Homo sapiens B2R7E8, cDNA, FLJ93412, highly similar to Homo sapiens replication protein A2, 32kDa (RPA2), mRNA

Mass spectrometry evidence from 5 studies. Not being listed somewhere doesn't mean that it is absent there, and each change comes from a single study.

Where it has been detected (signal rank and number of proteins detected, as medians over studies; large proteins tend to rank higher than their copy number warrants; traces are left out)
- T24 cells [rank 1500 of 5700 (1 study)]
- T2 cells [rank 2700 of 4700 (1 study)]
- AML cells [rank 3100 of 5700 (1 study)]
- gingival fibroblasts (Homo sapiens with Human alphaherpesvirus 1) [rank 3100 of 5200 (1 study)]
- coronary artery smooth muscle cells [rank 2700 of 3800 (1 study)]